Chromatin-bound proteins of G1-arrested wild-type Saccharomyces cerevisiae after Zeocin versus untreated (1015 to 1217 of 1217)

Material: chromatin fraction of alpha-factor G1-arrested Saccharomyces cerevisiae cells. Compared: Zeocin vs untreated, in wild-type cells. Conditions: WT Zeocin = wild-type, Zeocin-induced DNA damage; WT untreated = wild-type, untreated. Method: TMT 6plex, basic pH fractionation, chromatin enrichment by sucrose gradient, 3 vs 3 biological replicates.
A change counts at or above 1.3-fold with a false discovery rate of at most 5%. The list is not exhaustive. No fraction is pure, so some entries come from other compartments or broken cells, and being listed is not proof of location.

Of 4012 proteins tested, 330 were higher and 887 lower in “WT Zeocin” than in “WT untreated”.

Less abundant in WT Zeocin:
* URC2 (Uracil catabolism protein 2) [Q04411] — 1.4×, 3/3 agree
* GPR1 (G protein-coupled receptor GPR1) [Q12361] — 1.4×, 3/3 agree
* ERT1 (Transcription activator of gluconeogenesis ERT1) [P38140] — 1.4×, 3/3 agree
* PFK27 (6-phosphofructo-2-kinase 2) [Q12471] — 1.4×, 3/3 agree
* MBP1 (Transcription factor MBP1) [P39678] — 1.4×, 3/3 agree
* EAF1 (Chromatin modification-related protein EAF1) [Q06337] — 1.4×, 3/3 agree
* FIG1 (Factor-induced gene 1 protein) [P38224] — 1.4×, 3/3 agree
* MTR3 (Exosome complex component MTR3) [P48240] — 1.4×, 3/3 agree
* THP2 (THO complex subunit THP2) [O13539] — 1.4×, 3/3 agree
* SKI6 (Exosome complex component SKI6) [P46948] — 1.4×, 3/3 agree
* STP4 (Zinc finger protein STP4) [Q07351] — 1.4×, 3/3 agree
* RFC1 (Replication factor C subunit 1) [P38630] — 1.4×, 3/3 agree
* RSN1 (Uncharacterized protein RSN1) [Q03516] — 1.4×, 3/3 agree
* NUT2 (Mediator of RNA polymerase II transcription subunit 10) [Q06213] — 1.4×, 3/3 agree
* YKL063C (Uncharacterized protein YKL063C) [P35725] — 1.4×, 3/3 agree
* YMR124W (Uncharacterized protein YMR124W) [P39523] — 1.4×, 3/3 agree
* IML3 (Inner kinetochore subunit IML3) [P38265] — 1.4×, 3/3 agree
* MFT1 (THO complex subunit MFT1) [P33441] — 1.4×, 3/3 agree
* STB3 (Protein STB3) [Q12427] — 1.4×, 3/3 agree
* EXG1 (Glucan 1,3-beta-glucosidase I/II) [P23776] — 1.4×, 3/3 agree
* RRP15 (Ribosomal RNA-processing protein 15) [Q06511] — 1.4×, 3/3 agree
* FPS1 (Glycerol uptake/efflux facilitator protein) [P23900] — 1.4×, 3/3 agree
* FCY21 (Purine-cytosine permease FCY21) [P40039] — 1.4×, 3/3 agree
* MNN10 (Probable alpha-1,6-mannosyltransferase MNN10) [P50108] — 1.4×, 3/3 agree
* PCL2 (PHO85 cyclin-2) [P25693] — 1.4×, 3/3 agree
* CEF1 (Pre-mRNA-splicing factor CEF1) [Q03654] — 1.4×, 3/3 agree
* CTF13 (Centromere DNA-binding protein complex CBF3 subunit C) [P35203] — 1.4×, 3/3 agree
* SLX1 (Structure-specific endonuclease subunit SLX1) [P38324] — 1.4×, 3/3 agree
* MCH4 (Probable transporter MCH4) [Q08268] — 1.4×, 3/3 agree
* STE24 (CAAX prenyl protease 1) [P47154] — 1.4×, 3/3 agree
* YGR026W (Uncharacterized membrane protein YGR026W) [P53217] — 1.4×, 3/3 agree
* MSN2 (Zinc finger protein MSN2) [P33748] — 1.4×, 3/3 agree
* RDS1 (Regulator of drug sensitivity 1) [P25611] — 1.4×, 3/3 agree
* RRP4 (Exosome complex component RRP4) [P38792] — 1.4×, 3/3 agree
* FUI1 (Uridine permease) [P38196] — 1.4×, 3/3 agree
* YJL206C (Putative transcriptional regulatory protein YJL206C) [P39529] — 1.4×, 3/3 agree
* SKN1 (Beta-glucan synthesis-associated protein SKN1) [P33336] — 1.4×, 3/3 agree
* TOG1 (Transcription factor TOG1) [P39961] — 1.4×, 3/3 agree
* LOC1 (60S ribosomal subunit assembly/export protein LOC1) [P43586] — 1.4×, 3/3 agree
* PGA2 (Processing of GAS1 and ALP protein 2) [P53903] — 1.4×, 3/3 agree
* NKP1 (Inner kinetochore subunit NKP1) [Q12493] — 1.4×, 3/3 agree
* POL30 (Proliferating cell nuclear antigen) [P15873] — 1.4×, 3/3 agree
* KTR1 (Alpha-1,2 mannosyltransferase KTR1) [P27810] — 1.4×, 3/3 agree
* ENV10 (SRP-independent targeting protein 2) [Q99382] — 1.4×, 3/3 agree
* PSO2 (DNA cross-link repair protein PSO2/SNM1) [P30620] — 1.4×, 3/3 agree
* EPL1 (Enhancer of polycomb-like protein 1) [P43572] — 1.4×, 3/3 agree
* YCR016W (Uncharacterized protein YCR016W) [P25617] — 1.4×, 3/3 agree
* GLE2 (mRNA export factor GLE2) [P40066] — 1.4×, 3/3 agree
* SBE22 (Protein SBE22) [P38814] — 1.4×, 3/3 agree
* SEC9 (Protein transport protein SEC9) [P40357] — 1.4×, 3/3 agree
* SWM2 (Nucleolar protein SWM2) [P40342] — 1.4×, 3/3 agree
* MPH1 (ATP-dependent DNA helicase MPH1) [P40562] — 1.4×, 3/3 agree
* GAS1 (1,3-beta-glucanosyltransferase GAS1) [P22146] — 1.4×, 3/3 agree
* TOS7 (Uncharacterized membrane protein TOS7) [Q08157] — 1.4×, 3/3 agree
* MIC27 (MICOS complex subunit MIC27) [P50945] — 1.4×, 3/3 agree
* STT3 (Dolichyl-diphosphooligosaccharide--protein glycosyltransferase subunit STT3) [P39007] — 1.4×, 3/3 agree
* SEC61 (Protein transport protein SEC61) [P32915] — 1.4×, 3/3 agree
* KRI1 (Protein KRI1) [P42846] — 1.4×, 3/3 agree
* FLC1 (Flavin carrier protein 1) [Q08967] — 1.4×, 3/3 agree
* MRM2 (rRNA methyltransferase 2, mitochondrial) [P53123] — 1.4×, 3/3 agree
* NOP6 (Nucleolar protein 6) [Q07623] — 1.4×, 3/3 agree
* SPC105 (Outer kinetochore KNL1 complex subunit SPC105) [P53148] — 1.4×, 3/3 agree
* ULS1 (ATP-dependent helicase ULS1) [Q08562] — 1.4×, 3/3 agree
* MNN11 (Probable alpha-1,6-mannosyltransferase MNN11) [P46985] — 1.4×, 3/3 agree
* MLH3 (DNA mismatch repair protein MLH3) [Q12083] — 1.4×, 3/3 agree
* SSU72 (RNA polymerase II subunit A C-terminal domain phosphatase SSU72) [P53538] — 1.4×, 3/3 agree
* ZRG17 (Protein ZRG17) [P53735] — 1.4×, 3/3 agree
* HXT3 (Low-affinity glucose transporter HXT3) [P32466] — 1.4×, 3/3 agree
* RRP42 (Exosome complex component RRP42) [Q12277] — 1.4×, 3/3 agree
* PDR3 (Transcription factor PDR3) [P33200] — 1.4×, 3/3 agree
* ERG24 (Delta(14)-sterol reductase ERG24) [P32462] — 1.4×, 3/3 agree
* GPI12 (N-acetylglucosaminyl-phosphatidylinositol de-N-acetylase) [P23797] — 1.4×, 3/3 agree
* GPI1 (Phosphatidylinositol N-acetylglucosaminyltransferase subunit GPI1) [P53306] — 1.4×, 3/3 agree
* NOP7 (Pescadillo homolog) [P53261] — 1.4×, 3/3 agree
* CYB5 (Cytochrome b5) [P40312] — 1.4×, 3/3 agree
* YMR310C (Putative methyltransferase YMR310C) [Q04867] — 1.4×, 3/3 agree
* ACF4 (Assembly-complementing factor 4) [P47129] — 1.4×, 3/3 agree
* DYN2 (Dynein light chain 1, cytoplasmic) [Q02647] — 1.4×, 3/3 agree
* YPR098C (Uncharacterized mitochondrial outer membrane protein YPR098C) [Q06089] — 1.4×, 3/3 agree
* BUD8 (Bud site selection protein 8) [P41698] — 1.4×, 3/3 agree
* ASH1 (Transcriptional regulatory protein ASH1) [P34233] — 1.4×, 3/3 agree
* MMS4 (Crossover junction endonuclease MMS4) [P38257] — 1.4×, 3/3 agree
* SAM3 (S-adenosylmethionine permease SAM3) [Q08986] — 1.4×, 3/3 agree
* LAM4 (Membrane-anchored lipid-binding protein LAM4) [P38800] — 1.4×, 3/3 agree
* TAT1 (Valine/tyrosine/tryptophan amino-acid permease 1) [P38085] — 1.4×, 3/3 agree
* BST1 (GPI inositol-deacylase) [P43571] — 1.4×, 3/3 agree
* NSL1 (Kinetochore-associated protein NSL1) [Q12143] — 1.4×, 3/3 agree
* CTI6 (Histone deacetylase complex subunit CTI6) [Q08923] — 1.4×, 3/3 agree
* HUA2 (Protein HUA2) [Q12134] — 1.4×, 3/3 agree
* TAN1 (tRNA acetyltransferase TAN1) [P53072] — 1.4×, 3/3 agree
* CEG1 (mRNA-capping enzyme subunit alpha) [Q01159] — 1.4×, 3/3 agree
* SPT23 (Protein SPT23) [P35210] — 1.4×, 3/3 agree
* RIM101 (pH-response transcription factor pacC/RIM101) [P33400] — 1.4×, 3/3 agree
* SDS3 (Transcriptional regulatory protein SDS3) [P40505] — 1.4×, 3/3 agree
* HRB1 (Serine/arginine (SR)-type shuttling mRNA binding protein HRB1) [P38922] — 1.4×, 3/3 agree
* VID22 (Vacuolar import and degradation protein 22) [Q05934] — 1.4×, 3/3 agree
* DBP3 (ATP-dependent RNA helicase DBP3) [P20447] — 1.4×, 3/3 agree
* GAL11 (Mediator of RNA polymerase II transcription subunit 15) [P19659] — 1.4×, 3/3 agree
* PRP42 (U1 small nuclear ribonucleoprotein component PRP42) [Q03776] — 1.4×, 3/3 agree
* YOR1 (Oligomycin resistance ATP-dependent permease YOR1) [P53049] — 1.4×, 3/3 agree
* PRK1 (Actin-regulating kinase PRK1) [P40494] — 1.4×, 3/3 agree
* SSF2 (Ribosome biogenesis protein SSF2) [Q12153] — 1.4×, 3/3 agree
* SNF5 (SWI/SNF chromatin-remodeling complex subunit SNF5) [P18480] — 1.4×, 3/3 agree
* YRM1 (Zinc finger transcription factor YRM1) [Q12340] — 1.4×, 3/3 agree
* FKH2 (Fork head protein homolog 2) [P41813] — 1.4×, 3/3 agree
* SRF1 (Regulator of phospholipase D SRF1) [Q12516] — 1.4×, 3/3 agree
* HXT1 (Low-affinity glucose transporter HXT1) [P32465] — 1.4×, 3/3 agree
* SFI1 (Protein SFI1) [Q12369] — 1.4×, 3/3 agree
* MLH1 (DNA mismatch repair protein MLH1) [P38920] — 1.4×, 3/3 agree
* TY1B-ER1 (Transposon Ty1-ER1 Gag-Pol polyprotein) [Q03612] — 1.4×, 3/3 agree
* DAT1 (Oligo(A)/oligo(T)-binding protein) [P13483] — 1.3×, 3/3 agree
* RTS1 (Serine/threonine-protein phosphatase 2A 56 kDa regulatory subunit delta isoform) [P38903] — 1.3×, 3/3 agree
* ECM32 (Putative ATP-dependent RNA helicase ECM32) [P32644] — 1.3×, 3/3 agree
* RRP3 (ATP-dependent rRNA helicase RRP3) [P38712] — 1.3×, 3/3 agree
* TY1B-NL2 (Transposon Ty1-NL2 Gag-Pol polyprotein) [Q99337] — 1.3×, 3/3 agree
* NUP2 (Nucleoporin NUP2) [P32499] — 1.3×, 3/3 agree
* GSC2 (1,3-beta-glucan synthase component GSC2) [P40989] — 1.3×, 3/3 agree
* YDR124W (Uncharacterized protein YDR124W) [Q04608] — 1.3×, 3/3 agree
* RAX1 (Bud site selection protein RAX1) [Q08760] — 1.3×, 3/3 agree
* TY1B-H (Transposon Ty1-H Gag-Pol polyprotein) [O13535] — 1.3×, 3/3 agree
* WHI4 (Protein WHI4) [Q07655] — 1.3×, 3/3 agree
* TOK1 (Outward-rectifier potassium channel TOK1) [P40310] — 1.3×, 3/3 agree
* YHR097C (Uncharacterized protein YHR097C) [P38809] — 1.3×, 3/3 agree
* PTK1 (Serine/threonine-protein kinase PTK1/STK1) [P36002] — 1.3×, 3/3 agree
* LRP1 (Exosome complex protein LRP1) [P38801] — 1.3×, 3/3 agree
* SNU71 (U1 small nuclear ribonucleoprotein component SNU71) [P53207] — 1.3×, 3/3 agree
* ARE1 (Sterol O-acyltransferase 1) [P25628] — 1.3×, 3/3 agree
* DSF2 (Protein DSF2) [P38213] — 1.3×, 3/3 agree
* RBS1 (RNA-binding suppressor of PAS kinase protein 1) [Q05672] — 1.3×, 3/3 agree
* COS9 (Protein COS9) [P36034] — 1.3×, 3/3 agree
* YBR238C (RNA-binding protein RMD9-like, mitochondrial) [P38330] — 1.3×, 3/3 agree
* SNC1 (Synaptobrevin homolog 1) [P31109] — 1.3×, 3/3 agree
* SUT1 (Sterol uptake protein 1) [P53032] — 1.3×, 3/3 agree
* PRP40 (Pre-mRNA-processing protein PRP40) [P33203] — 1.3×, 3/3 agree
* RPD3 (Histone deacetylase RPD3) [P32561] — 1.3×, 3/3 agree
* TEM1 (Protein TEM1) [P38987] — 1.3×, 3/3 agree
* TYE7 (Transcription factor TYE7) [P33122] — 1.3×, 3/3 agree
* PCK1 (Phosphoenolpyruvate carboxykinase (ATP)) [P10963] — 1.3×, 3/3 agree
* GPI14 (GPI mannosyltransferase 1) [P47088] — 1.3×, 3/3 agree
* HXT7 (High-affinity hexose transporter HXT7) [P39004] — 1.3×, 3/3 agree
* SAS4 (Something about silencing protein 4) [Q04003] — 1.3×, 3/3 agree
* HIS1 (ATP phosphoribosyltransferase) [P00498] — 1.3×, 3/3 agree
* SAM37 (Sorting assembly machinery 37 kDa subunit) [P50110] — 1.3×, 3/3 agree
* PRP39 (Pre-mRNA-processing factor 39) [P39682] — 1.3×, 3/3 agree
* CHS1 (Chitin synthase 1) [P08004] — 1.3×, 3/3 agree
* SPT3 (SAGA complex subunit SPT3) [P06844] — 1.3×, 3/3 agree
* JHD1 (JmjC domain-containing histone demethylation protein 1) [P40034] — 1.3×, 3/3 agree
* YGL176C (Uncharacterized protein YGL176C) [P46945] — 1.3×, 3/3 agree
* TGL4 (Triacylglycerol lipase 4) [P36165] — 1.3×, 3/3 agree
* PMA1 (Plasma membrane ATPase 1) [P05030] — 1.3×, 3/3 agree
* RCF2 (Respiratory supercomplex factor 2, mitochondrial) [P53721] — 1.3×, 3/3 agree
* TRA1 (SAGA complex/NuA4 acetyltransferase complex subunit TRA1) [P38811] — 1.3×, 3/3 agree
* REV1 (DNA repair protein REV1) [P12689] — 1.3×, 3/3 agree
* RRP45 (Exosome complex component RRP45) [Q05636] — 1.3×, 3/3 agree
* PRP45 (Pre-mRNA-processing protein 45) [P28004] — 1.3×, 3/3 agree
* GCV1 (Aminomethyltransferase, mitochondrial) [P48015] — 1.3×, 3/3 agree
* TY2B-OR1 (Transposon Ty2-OR1 Gag-Pol polyprotein) [Q12113] — 1.3×, 3/3 agree
* GPI16 (GPI transamidase component GPI16) [P38875] — 1.3×, 3/3 agree
* YSP2 (Membrane-anchored lipid-binding protein YSP2) [Q06681] — 1.3×, 3/3 agree
* SCP160 (Protein SCP160) [P06105] — 1.3×, 3/3 agree
* SWI6 (Regulatory protein SWI6) [P09959] — 1.3×, 3/3 agree
* SCW10 (Probable family 17 glucosidase SCW10) [Q04951] — 1.3×, 3/3 agree
* SPO11 (Meiosis-specific protein SPO11) [P23179] — 1.3×, 3/3 agree
* FKS1 (1,3-beta-glucan synthase component FKS1) [P38631] — 1.3×, 3/3 agree
* MBF1 (Multiprotein-bridging factor 1) [O14467] — 1.3×, 3/3 agree
* YLR413W (Cell membrane protein YLR413W) [Q06689] — 1.3×, 3/3 agree
* RNQ1 ([PIN+] prion protein RNQ1) [P25367] — 1.3×, 3/3 agree
* GPI17 (GPI transamidase component GPI17) [Q04080] — 1.3×, 3/3 agree
* VPH1 (V-type proton ATPase subunit a, vacuolar isoform) [P32563] — 1.3×, 3/3 agree
* MTW1 (Kinetochore-associated protein MTW1) [P39731] — 1.3×, 3/3 agree
* EBS1 (Nonsense-mediated mRNA decay factor EBS1) [Q03466] — 1.3×, 3/3 agree
* EXO1 (Exodeoxyribonuclease 1) [P39875] — 1.3×, 3/3 agree
* CSC1 (Calcium permeable stress-gated cation channel 1) [Q06538] — 1.3×, 3/3 agree
* GFD1 (mRNA transport factor GFD1) [Q04839] — 1.3×, 3/3 agree
* PDR5 (Pleiotropic ABC efflux transporter of multiple drugs) [P33302] — 1.3×, 3/3 agree
* LDB19 (Protein LDB19) [Q12502] — 1.3×, 3/3 agree
* YPL150W (Putative serine/threonine-protein kinase YPL150W) [Q12152] — 1.3×, 3/3 agree
* CUS1 (Cold sensitive U2 snRNA suppressor 1) [Q02554] — 1.3×, 3/3 agree
* STB1 (Protein STB1) [P42845] — 1.3×, 3/3 agree
* BUB1 (Spindle assembly checkpoint serine/threonine-protein kinase BUB1) [P41695] — 1.3×, 3/3 agree
* RRS1 (Regulator of ribosome biosynthesis) [Q08746] — 1.3×, 3/3 agree
* HLR1 (Protein HLR1) [Q04429] — 1.3×, 3/3 agree
* JIP5 (WD repeat-containing protein JIP5) [Q06214] — 1.3×, 3/3 agree
* ESL1 (EST/SMG-like protein 1) [P40456] — 1.3×, 3/3 agree
* YMR265C (Uncharacterized protein YMR265C) [Q03508] — 1.3×, 3/3 agree
* NTG2 (Endonuclease III homolog 2) [Q08214] — 1.3×, 3/3 agree
* DOS2 (Protein DOS2) [P54858] — 1.3×, 3/3 agree
* SEC62 (Translocation protein SEC62) [P21825] — 1.3×, 3/3 agree
* IRC3 (Putative ATP-dependent helicase IRC3) [Q06683] — 1.3×, 3/3 agree
* UME1 (Transcriptional regulatory protein UME1) [Q03010] — 1.3×, 3/3 agree
* SEC72 (Translocation protein SEC72) [P39742] — 1.3×, 3/3 agree
* RRP8 (25S rRNA (adenine(645)-N(1))-methyltransferase) [P38961] — 1.3×, 3/3 agree
* MED7 (Mediator of RNA polymerase II transcription subunit 7) [Q08278] — 1.3×, 3/3 agree
* PMT4 (Dolichyl-phosphate-mannose--protein mannosyltransferase 4) [P46971] — 1.3×, 3/3 agree
* YCK1 (Casein kinase I homolog 1) [P23291] — 1.3×, 3/3 agree
* YER137C (Uncharacterized protein YEL137C) [P40083] — 1.3×, 3/3 agree
* OSH6 (Oxysterol-binding protein homolog 6) [Q02201] — 1.3×, 3/3 agree
* REX4 (RNA exonuclease 4) [Q08237] — 1.3×, 3/3 agree
* RIF1 (Telomere length regulator protein RIF1) [P29539] — 1.3×, 3/3 agree
* VPS4 (Vacuolar protein sorting-associated protein 4) [P52917] — 1.3×, 3/3 agree
* PHO23 (Transcriptional regulatory protein PHO23) [P50947] — 1.3×, 3/3 agree
* TEX1 (Protein TEX1) [P53851] — 1.3×, 3/3 agree
* SNF2 (Transcription regulatory protein SNF2) [P22082] — 1.3×, 3/3 agree